## Vitis vinifera VIT_03s0038g02000, Amidase domain-containing protein [F6I124]

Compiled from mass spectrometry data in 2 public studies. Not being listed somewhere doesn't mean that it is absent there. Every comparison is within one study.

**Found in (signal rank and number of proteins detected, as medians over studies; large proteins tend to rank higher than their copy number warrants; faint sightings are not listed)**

leaf | rank 470 of 2300 (1 study)
young leaf | rank 820 of 2400 (1 study)
young leaf (Vitis vinifera with Grapevine red blotch virus) | rank 860 of 2400 (1 study)
leaf petiole | rank 1400 of 3900 (1 study)
leaf (Vitis vinifera with Grapevine red blotch virus) | rank 1400 of 3000 (1 study)
leaf petiole (Vitis vinifera with Grapevine red blotch virus) | rank 1600 of 4000 (1 study)

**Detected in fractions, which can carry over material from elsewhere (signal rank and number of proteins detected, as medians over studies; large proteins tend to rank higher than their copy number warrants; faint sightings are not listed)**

leaf, apoplastic fluid | rank 61 of 280 (1 study)